Primary metabolites in blood plasma of children with juvenile idiopathic arthritis after three months of methotrexate

Plasma was collected from children with juvenile idiopathic arthritis after three months of weekly low-dose methotrexate, given with daily folic acid. Methotrexate is an antifolate that inhibits dihydrofolate reductase and, at low doses, has anti-inflammatory effects partly attributed to adenosine release. Patients could also take non-steroidal anti-inflammatory drugs and low-dose steroids. Primary metabolites were measured by gas chromatography–mass spectrometry.

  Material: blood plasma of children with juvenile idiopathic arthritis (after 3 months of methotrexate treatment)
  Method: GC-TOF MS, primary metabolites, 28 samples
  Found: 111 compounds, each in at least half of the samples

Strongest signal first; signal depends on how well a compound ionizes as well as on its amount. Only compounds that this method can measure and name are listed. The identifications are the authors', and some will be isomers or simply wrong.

rank	metabolite
1	Urea
2	Glucose
3	Alanine
4	Phosphate
5	Stearic acid
6	Cholesterol
7	Leucine
8	Valine
9	Pyroglutamic acid
10	Lactic acid
11	Oxalic acid
12	Citric acid
13	Isoleucine
14	Serine
15	Glycine
16	Palmitic acid
17	Proline
18	Naproxen
19	Glutamine
20	Glycerol
21	Uric acid
22	Tyrosine
23	Phenylalanine
24	2-Hydroxybutyric acid
25	Threonine
26	Tryptophan
27	Ornithine
28	Mannose
29	Lysine
30	Glutamic acid
31	myo-Inositol
32	Pyrophosphate
33	2-Ketoisocaproic acid
34	2-Aminobutyric acid
35	Ethanolamine
36	Fructose
37	Creatinine
38	trans-4-Hydroxyproline
39	Methionine
40	alpha-Tocopherol
41	Glyceric acid
42	3-Hydroxybutyric acid
43	Maltose
44	Threonic acid
45	Aminomalonic acid
46	Aspartic acid
47	Hypoxanthine
48	Cystine
49	Lauric acid
50	Parabanic acid
51	Glycolic acid
52	2-Hydroxyvaleric acid
53	Sorbitol
54	Citrulline
55	Erythritol
56	Linoleic acid
57	Lyxitol
58	Isocitric acid
59	Arachidic acid
60	Pseudouridine
61	Arachidonic acid
62	Xylose
63	Asparagine
64	Heptadecanoic acid
65	Cysteine
66	AMP
67	Fumaric acid
68	Myristic acid
69	Isothreonic acid
70	N-Acetylornithine
71	Gamma-tocopherol
72	Indole-3-acetic acid
73	N-Acetylputrescine
74	Hippuric acid
75	Pyrrole-2-carboxylic acid
76	Levoglucosan
77	5-Methoxytryptamine
78	Indole-3-lactic acid
79	Threitol
80	Hexitol
81	Adipic acid
82	Phosphoethanolamine
83	2,4-Diaminobutyric acid
84	Glycerol 3-phosphate
85	Sucrose
86	Hexuronic acid
87	2-Deoxytetronic acid
88	Ribose
89	Malic acid
90	Ribitol
91	Methyl galactoside
92	Lactamide
93	2-Oxoglutaric acid
94	Xylitol
95	Galactonic acid
96	UDP-glucuronic acid
97	Capric acid
98	3-Phosphoglyceric acid
99	Xylulose
100	2,5-Dihydroxypyrazine
101	beta-Alanine
102	Gluconic acid
103	Aconitic acid
104	Fucose
105	Ribonic acid
106	Palmitoleic acid
107	Raffinose
108	IMP
109	Taurine
110	2-Hydroxyglutaric acid
111	Inosine

Urea and glucose lead the list, followed by amino acids such as alanine, leucine and valine, which is typical of circulating plasma. Naproxen ranks among the more abundant compounds and reflects concurrent NSAID use by some patients, not endogenous metabolism.